== Proteins recovered from beetroot foodcrust after the first cooking event in a ceramic vessel ==

Beetroot (Beta vulgaris) was cooked with water in a replica low-fired ceramic pot at high oven temperature, and the charred residue, or foodcrust, left on the vessel wall was scraped off after the first cooking event. Proteins were extracted and identified against sugar beet and related plant reference proteomes. The experiment asks how well proteins recovered from such residues, as analysed in archaeology, reflect the food that was cooked.

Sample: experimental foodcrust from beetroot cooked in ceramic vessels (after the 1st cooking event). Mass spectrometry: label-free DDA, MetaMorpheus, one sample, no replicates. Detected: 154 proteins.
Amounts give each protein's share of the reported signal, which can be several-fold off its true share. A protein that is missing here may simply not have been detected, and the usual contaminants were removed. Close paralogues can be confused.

BVRB_4g097610 (rRNA N-glycosylase) [A0A0J8E469]: 20%; BVRB_3g065500 (Adenosylhomocysteinase) [A0A0J8CM32]: 3.4%; BVRB_008230 (Uncharacterized protein) [A0A0J8B2U8]: 2.4%; BVRB_012430 (Ribosomal protein S10 domain-containing protein) [A0A0J8B5L7]: 2.2%; BVRB_004810 (Bet v I/Major latex protein domain-containing protein) [A0A0J8B4A2]: 2.1%; BVRB_4g075860 (TCTP domain-containing protein) [A0A0J8CL67]: 2%; BVRB_8g184860 (Cystatin domain-containing protein) [A0A0J8EMH9]: 1.8%; BVRB_005520 (40S ribosomal protein S18) [A0A0J8B411]: 1.7%; BVRB_3g067650 (Proteasome subunit alpha type) [A0A0J8E6N8]: 1.6%; BVRB_8g201810 (glutathione transferase) [A0A0J8E0F9]: 1.6%; BVRB_4g096640 (UTP--glucose-1-phosphate uridylyltransferase) [A0A0J8BDJ4]: 1.5%; BVRB_3g050700 (Ribosomal protein S7 domain-containing protein) [A0A0J8CS67]: 1.2%; BVRB_004950 (Proteasome subunit alpha type) [A0A0J8B475]: 1.1%; BVRB_016180 (Uncharacterized protein) [A0A0J8B4D2]: 1.1%; BVRB_2g046240 (Tr-type G domain-containing protein) [A0A0J8BGW2]: 0.99%; BVRB_1g020730 (Pectinesterase) [A0A0J8BEJ9]: 0.98%.
BVRB_3g065510 (Serine hydroxymethyltransferase) [A0A0J8FG73]: 0.98%; BVRB_5g125910 (Histone H4) [A0A0J8BUP3]: 0.91%; BVRB_4g095580 (Peptidyl-prolyl cis-trans isomerase) [A0A0J8BDS6]: 0.88%; BVRB_8g185040 (Induced stolen tip protein TUB8-like) [A0A0J8BW28]: 0.8%; BVRB_8g201590 (NAD(P)H dehydrogenase (quinone)) [A0A0J8B5T5]: 0.71%; BVRB_5g125170 (Proteasome subunit beta) [A0A0J8B8N3]: 0.68%; BVRB_6g155820 (14-3-3 domain-containing protein) [A0A0J8BBQ5]: 0.68%; BVRB_3g055710 (EF-hand domain-containing protein) [A0A0J8CV90]: 0.57%; BVRB_7g165090 (Bet v I/Major latex protein domain-containing protein) [A0A0J8C0U2]: 0.49%; BVRB_7g177710 (Fumarylacetoacetase-like C-terminal domain-containing protein) [A0A0J8B7I9]: 0.47%; BVRB_2g047170 (40S ribosomal protein S8) [A0A0J8BCW0]: 0.46%; BVRB_7g179200 (Carbonic anhydrase) [A0A0J8B744]: 0.42%; BVRB_9g209130 (60S ribosomal protein L11) [A0A0J8BKL6]: 0.41%; BVRB_4g096300 (Formate dehydrogenase, mitochondrial) [A0A0J8BAX7]: 0.41%; BVRB_5g126250 (Aminotransferase class I/classII domain-containing protein) [A0A0J8E360]: 0.4%; BVRB_3g067850 (Proteasome subunit beta) [A0A0J8BFV0]: 0.39%.
BVRB_009290 (Peptidase A1 domain-containing protein) [A0A0J8B6A3]: 0.38%; BVRB_5g125850 (PCI domain-containing protein) [A0A0J8B9E3]: 0.38%; BVRB_3g059720 (Dihydrolipoyl dehydrogenase) [A0A0J8CTT4]: 0.38%; BVRB_2g044840 (Ribosomal protein L7) [A0A0J8BDD7]: 0.35%; BVRB_004290 (S5 DRBM domain-containing protein) [A0A0J8B3V6]: 0.35%; BVRB_010820 (KH type-2 domain-containing protein) [A0A0J8B2L2]: 0.3%; BVRB_004870 (40S ribosomal protein S4) [A0A0J8B7M5]: 0.3%; BVRB_3g070690 (40S ribosomal protein S16) [A0A0J8E5V8]: 0.29%; BVRB_9g206520 (FAS1 domain-containing protein) [A0A0J8BLI2]: 0.28%; BVRB_011630 (NADP-dependent oxidoreductase domain-containing protein) [A0A0J8B2F5]: 0.27%; BVRB_3g050740 (Ribosomal protein L6 alpha-beta domain-containing protein) [A0A0J8FKL0]: 0.27%; BVRB_9g206140 (Acetyl-CoA C-acetyltransferase) [A0A0J8EH11]: 0.24%; BVRB_9g206010 (glutathione transferase) [A0A0J8BQR3]: 0.23%; BVRB_006600 (3-isopropylmalate dehydratase) [A0A0J8B3Q2]: 0.23%; BVRB_008150 (Peptidase A1 domain-containing protein) [A0A0J8DX57]: 0.21%; BVRB_8g185200 (Fumarylacetoacetase) [A0A0J8EMK8]: 0.21%.
BVRB_006450 (60S ribosomal protein L4 C-terminal domain-containing protein) [A0A0J8B3D2]: 0.21%; BVRB_9g225490 (ATP synthase subunit d, mitochondrial) [A0A0J8B972]: 0.21%; BVRB_015080 (Proteasome subunit alpha type) [A0A0J8B1C6]: 0.2%; BVRB_5g104560 (DUF6598 domain-containing protein) [A0A0J8CDM0]: 0.2%; BVRB_3g055740 (transketolase) [A0A0J8FJ23]: 0.2%; BVRB_4g076000 (Ribosomal protein L18e/L15P domain-containing protein) [A0A0J8FEI6]: 0.19%; BVRB_004200 (Glutaredoxin domain-containing protein) [A0A0J8B7W0]: 0.18%; BVRB_008110 (Fe2OG dioxygenase domain-containing protein) [A0A0J8B2W2]: 0.17%; BVRB_2g044700 (Ferritin) [A0A0J8BHE5]: 0.17%; BVRB_5g110140 (GST C-terminal domain-containing protein) [A0A0J8CBR1]: 0.16%; BVRB_9g206540 (Nitrile-specifier protein 5) [A0A0J8BM28]: 0.16%; BVRB_001600 (60S ribosomal protein L18a) [A0A0J8DZ59]: 0.16%; BVRB_007160 (Dehydrin) [A0A0J8B6M2]: 0.15%; BVRB_7g168190 (peptidylprolyl isomerase) [A0A0J8ER90]: 0.15%; BVRB_5g105780 (Ras-related protein RABH1b) [A0A0J8CI10]: 0.14%; BVRB_8g184830 (Inositol-1-monophosphatase) [A0A0J8BW84]: 0.13%.
BVRB_2g045440 (NADP-dependent oxidoreductase domain-containing protein) [A0A0J8BDJ6]: 0.12%; BVRB_5g105640 (PCI domain-containing protein) [A0A0J8CI37]: 0.12%; BVRB_5g123260 (Glutathione peroxidase) [A0A0J8BD59]: 0.11%; BVRB_4g094530 (Branched-chain-amino-acid aminotransferase-like protein 1) [A0A0J8BDS4]: 0.11%; BVRB_3g065360 (Methanethiol oxidase) [A0A0J8FG58]: 0.11%; BVRB_2g046080 (CPSF_A domain-containing protein) [A0A0J8BD81]: 0.1%; BVRB_002330 (Chaperonin CPN60-2, mitochondrial) [A0A0J8B7Z9]: 0.098%; BVRB_001000 (NADH:flavin oxidoreductase/NADH oxidase N-terminal domain-containing protein) [A0A0J8DZ88]: 0.098%; BVRB_4g076150 (Ribosomal protein L19/L19e domain-containing protein) [A0A0J8CQH5]: 0.095%; BVRB_004790 (Caffeoyl-CoA O-methyltransferase) [A0A0J8B3S8]: 0.093%; BVRB_3g051020 (chitinase) [A0A0J8CWK9]: 0.092%; BVRB_007960 (Uncharacterized protein) [A0A0J8DX81]: 0.09%; BVRB_5g124340 (malate dehydrogenase) [A0A0J8B8V5]: 0.09%; BVRB_5g124140 (Dienelactone hydrolase domain-containing protein) [A0A0J8B9V6]: 0.09%; BVRB_005460 (PCI domain-containing protein) [A0A0J8B3L8]: 0.089%; BVRB_3g065940 (26S proteasome non-ATPase regulatory subunit 1 homolog) [A0A0J8CM87]: 0.087%.
BVRB_011380 (NAD(P)H dehydrogenase (quinone)) [A0A0J8B5L8]: 0.086%; BVRB_9g205950 (Pribosyltran domain-containing protein) [A0A0J8BM38]: 0.086%; BVRB_006300 (Aconitase A/isopropylmalate dehydratase small subunit swivel domain-containing protein) [A0A0J8DXQ5]: 0.085%; BVRB_2g046380 (40S ribosomal protein S19) [A0A0J8BD51]: 0.085%; BVRB_7g168220 (peptidylprolyl isomerase) [A0A0J8BZW3]: 0.083%; BVRB_4g093390 (UspA domain-containing protein) [A0A0J8BEJ7]: 0.083%; BVRB_5g123970 (Glutaredoxin-dependent peroxiredoxin) [A0A0J8B8Y7]: 0.082%; BVRB_1g023250 (glutamate decarboxylase) [A0A0J8BF21]: 0.081%; BVRB_009080 (Phosphomannomutase) [A0A0J8B6D7]: 0.08%; BVRB_4g097450 (40S ribosomal protein S17) [A0A0J8BAH7]: 0.078%; BVRB_4g087070 (Ferredoxin--nitrite reductase) [A0A0J8CM16]: 0.077%; BVRB_5g113760 (phosphopyruvate hydratase) [A0A0J8CFG6]: 0.076%; BVRB_4g091100 (DNA damage-inducible protein 1) [A0A0J8F9V0]: 0.075%; BVRB_6g156010 (Phospholipase D C-terminal domain-containing protein) [A0A0J8E2N1]: 0.073%; BVRB_9g208920 (Uncharacterized protein) [A0A0J8BPU7]: 0.072%; BVRB_012510 (60S ribosomal protein L27) [A0A0J8B5D6]: 0.067%.
BVRB_5g126360 (T-complex protein 1 subunit delta) [A0A0J8BBX9]: 0.066%; BVRB_8g199680 (Enoyl reductase (ER) domain-containing protein) [A0A0J8E105]: 0.065%; BVRB_2g044900 (transketolase) [A0A0J8E8A5]: 0.064%; BVRB_014820 (GST C-terminal domain-containing protein) [A0A0J8DVG4]: 0.062%; BVRB_4g091120 (Enhancer of mRNA-decapping protein 4 WD40 repeat region domain-containing protein) [A0A0J8CKT8]: 0.059%; BVRB_5g126610 (Haloacid dehalogenase-like hydrolase domain-containing protein Sgpp) [A0A0J8E325]: 0.058%; BVRB_014340 (Prefoldin subunit 2) [A0A0J8B4V4]: 0.058%; BVRB_4g095330 (Ribokinase) [A0A0J8BB86]: 0.058%; BVRB_4g096860 (Thioredoxin domain-containing protein) [A0A0J8BDD0]: 0.057%; BVRB_8g187760 (Obg-like ATPase 1) [A0A0J8BVF1]: 0.057%; BVRB_2g045600 (methenyltetrahydrofolate cyclohydrolase) [A0A0J8BES3]: 0.055%; BVRB_8g199660 (Aspergillus nuclease S1) [A0A0J8B9W4]: 0.054%; BVRB_002480 (Uncharacterized protein) [A0A0J8B7X8]: 0.05%; BVRB_4g075850 (AAA+ ATPase domain-containing protein) [A0A0J8FEH2]: 0.049%; BVRB_7g177690 (Coatomer subunit beta) [A0A0J8BB80]: 0.049%; BVRB_029280 (Uncharacterized protein) [A0A0J8DSE5]: 0.048%.
BVRB_012960 (Alpha/beta hydrolase fold-3 domain-containing protein) [A0A0J8DW49]: 0.048%; BVRB_006030 (glycine--tRNA ligase) [A0A0J8B6U7]: 0.047%; BVRB_5g126870 (Amidase domain-containing protein) [A0A0J8E2Y3]: 0.046%; BVRB_8g184840 (MO25-like protein) [A0A0J8BW11]: 0.046%; BVRB_006320 (Ribosomal protein L15) [A0A0J8B792]: 0.044%; BVRB_5g122810 (L-lactate dehydrogenase) [A0A0J8BA87]: 0.044%; BVRB_004920 (Methylthioribose-1-phosphate isomerase) [A0A0J8B746]: 0.043%; BVRB_5g105670 (ATP synthase F1 complex delta/epsilon subunit N-terminal domain-containing protein) [A0A0J8F6Z5]: 0.042%; BVRB_4g096810 (Vesicle-fusing ATPase) [A0A0J8B9N7]: 0.042%; BVRB_002490 (60S ribosomal protein L35) [A0A0J8B4E8]: 0.04%; BVRB_014940 (Semialdehyde dehydrogenase NAD-binding domain-containing protein) [A0A0J8B4P4]: 0.039%; BVRB_4g097290 (Ultraviolet-B receptor UVR8) [A0A0J8BD98]: 0.039%; BVRB_8g199860 (Beta-glucosidase) [A0A0J8B6B4]: 0.038%; BVRB_3g050790 (ACT domain-containing protein) [A0A0J8CS77]: 0.036%; BVRB_009480 (DUF985 domain-containing protein) [A0A0J8B5Z4]: 0.035%; BVRB_5g113530 (beta-aspartyl-peptidase) [A0A0J8CB59]: 0.034%.
BVRB_7g179520 (Thioredoxin-like fold domain-containing protein) [A0A0J8BAM8]: 0.034%; BVRB_4g093360 (Ubiquitin carboxyl-terminal hydrolase) [A0A0J8BAI6]: 0.033%; BVRB_4g076280 (Eukaryotic translation initiation factor 3 subunit A) [A0A0J8CLA4]: 0.033%; BVRB_4g096340 (6,7-dimethyl-8-ribityllumazine synthase) [A0A0J8E4J4]: 0.031%; BVRB_4g095130 (HMA domain-containing protein) [A0A0J8BBC3]: 0.03%; BVRB_008180 (Prolyl endopeptidase) [A0A0J8B2U4]: 0.029%; BVRB_003100 (beta-ketoacyl-[acyl-carrier-protein] synthase I) [A0A0J8B483]: 0.028%; BVRB_008140 (ACT domain-containing protein ACR) [A0A0J8B2V2]: 0.028%; BVRB_5g125100 (Tubulin alpha chain) [A0A0J8E3G3]: 0.026%; BVRB_3g059870 (ATP citrate synthase) [A0A0J8CPI6]: 0.025%; BVRB_5g126960 (valine--tRNA ligase) [A0A0J8B848]: 0.025%; BVRB_9g209080 (Aspartate aminotransferase) [A0A0J8BKL1]: 0.022%; BVRB_9g225770 (Single-stranded DNA binding protein Ssb-like OB fold domain-containing protein) [A0A0J8B944]: 0.019%; BVRB_2g046340 (Alpha-1,4 glucan phosphorylase) [A0A0J8E823]: 0.019%; BVRB_008640 (PLCXc domain-containing protein) [A0A0J8B330]: 0.019%; BVRB_4g091210 (EF-hand domain-containing protein) [A0A0J8CKR1]: 0.019%.
BVRB_5g122960 (Trafficking protein particle complex subunit) [A0A0J8BAA8]: 0.019%; BVRB_3g055900 (adenylate kinase) [A0A0J8CVA6]: 0.018%; BVRB_008960 (Xylulose kinase) [A0A0J8B661]: 0.018%; BVRB_8g201480 (Dynamin-type G domain-containing protein) [A0A0J8B9F4]: 0.016%; BVRB_2g031500 (Chorismate mutase) [A0A0J8CWM8]: 0.016%; BVRB_2g046170 (Ubiquitin carboxyl-terminal hydrolase) [A0A0J8BH02]: 0.012%; BVRB_9g204780 (PCI domain-containing protein) [A0A0J8BME3]: 0.01%; BVRB_5g123990 (NEDD8-activating enzyme E1 catalytic subunit) [A0A0J8B9Y0]: 0.01%; BVRB_2g037010 (60S ribosomal protein L35) [A0A0J8FP32]: 0.0072%; BVRB_8g188100 (valine--tRNA ligase) [A0A0J8BVA5]: 0.0061%.

A ribosome-inactivating protein (rRNA N-glycosylase) leads by a wide margin, followed by soluble cytosolic proteins such as adenosylhomocysteinase, ribosomal and proteasome subunits, glutathione transferases and Bet v 1-family proteins. Many entries carry only domain-based names or are listed as uncharacterized.